== Solute carrier family 12 member 4 (SLC12A4) in Bos taurus ==

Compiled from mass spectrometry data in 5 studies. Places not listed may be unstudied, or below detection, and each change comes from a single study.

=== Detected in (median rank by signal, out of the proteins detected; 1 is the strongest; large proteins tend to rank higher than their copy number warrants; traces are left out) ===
MDBK cells; #1400 of 3100 (1 study)
MDBK cells (Bos taurus with Caprine alphaherpesvirus 1); #1400 of 3100 (1 study)
granulosa cells; #1800 of 4100 (1 study)
blastocyst; #1400 of 2300 (1 study)
myoblasts; #2200 of 4800 (1 study)
arcuate nucleus; #2200 of 4300 (1 study)